SPBC36B7.08c – Putative nucleosome assembly protein C36B7.08c in Schizosaccharomyces pombe

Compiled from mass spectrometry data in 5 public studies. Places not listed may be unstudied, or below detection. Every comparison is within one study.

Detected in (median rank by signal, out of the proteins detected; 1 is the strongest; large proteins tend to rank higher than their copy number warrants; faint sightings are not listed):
cultured cells: no. 820 of 2400 (4 studies, 590 to 1400)

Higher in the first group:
thiamine (4 h, slp1 repression) vs 0 h, in fission yeast p41-nmt1:slp1 cells grown in EMM: 1.6× (n=4)
thiamine (5 h, slp1 repression) vs 0 h, in fission yeast p41-nmt1:slp1 cells grown in EMM: 1.7× (n=4)
thiamine (6 h, slp1 repression) vs 0 h, in fission yeast p41-nmt1:slp1 cells grown in EMM: 1.7× (n=4)
phosphate starvation for 12 h vs phosphate-replete medium, in culture medium of Schizosaccharomyces pombe cells grown in defined synthetic medium for 12 h: 4.2× (n=3)